**Tumor suppressor candidate 3 (Tusc3) in Rattus norvegicus**

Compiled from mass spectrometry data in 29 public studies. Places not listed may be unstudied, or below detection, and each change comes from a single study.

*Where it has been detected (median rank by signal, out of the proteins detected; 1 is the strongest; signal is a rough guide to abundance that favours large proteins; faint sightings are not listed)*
medial prefrontal cortex [rank 1700 of 4500 (1 study)]
INS-1E cells [rank 2800 of 10000 (1 study)]
glomerulus [rank 2200 of 6200 (1 study)]
R28 cells [rank 1900 of 4200 (1 study)]
heart primordium [rank 3300 of 7200 (1 study)]
spermatids [rank 2600 of 4200 (1 study)]
medial amygdala [rank 2700 of 4500 (1 study)]
RCS cells [rank 2300 of 3400 (1 study)]
frontal cortex [rank 2800 of 4800 (1 study)]
PC12 cells [rank 2400 of 3600 (1 study)]
testis [rank 3100 of 5600 (1 study)]
nucleus accumbens [rank 3200 of 5900 (2 studies, 3000 to 3300)]
submandibular gland [rank 2900 of 4700 (1 study)]
hippocampus [rank 3600 of 6800 (4 studies, 2500 to 3700)]
bone marrow mesenchymal stromal cells [rank 3700 of 7300 (1 study)]
spermatocytes [rank 3000 of 4300 (1 study)]
spinal cord [rank 3800 of 6900 (2 studies, 3000 to 4500)]
kidney tubules [rank 3600 of 5900 (1 study)]
kidney [rank 4300 of 7600 (2 studies, 3500 to 5100)]
cultured neuronal cells [rank 4000 of 6300 (1 study)]
primitive heart tube [rank 4500 of 7100 (1 study)]
heart [rank 4400 of 6700 (1 study)]
neurointermediate lobe of pituitary [rank 4800 of 7000 (1 study)]

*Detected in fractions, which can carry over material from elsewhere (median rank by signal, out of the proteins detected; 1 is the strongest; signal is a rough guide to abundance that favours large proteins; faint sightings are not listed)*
INS-1E cells, membranes [rank 1200 of 9300 (1 study)]
L6 myoblasts, membranes [rank 1300 of 6200 (1 study)]

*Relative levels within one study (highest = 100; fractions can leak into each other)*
fractions of INS-1E cells: membranes 100, whole 35, nucleus 22

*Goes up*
colonic epithelial cells isolated from male Wistar Munich rats; bile acid diet (1% w/w, 10 days) vs control diet: 1.4-fold (n=5)
neonatal rat ventricular myocytes in culture; Tbx18 transduction vs GFP transduction: 1.6-fold (n=5)

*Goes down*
membrane-enriched fraction of rat L6 myoblast cell line differentiated into myotubes; 3 days of differentiation vs undifferentiated myoblasts: 2.1-fold (n=3)
membrane-enriched fraction of rat L6 myoblast cell line differentiated into myotubes; 7-day myotubes vs undifferentiated myoblasts: 3.1-fold (n=3)
lung tissue of rats; 3 h after oleic acid vs before treatment: 1.8-fold (n=3)

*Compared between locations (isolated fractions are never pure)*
Rattus norvegicus INS-1E cells; membrane fraction vs total lysate: 2.3-fold higher (n=3)
Rattus norvegicus INS-1E cells; nucleus vs total lysate: 1.7-fold lower (n=3)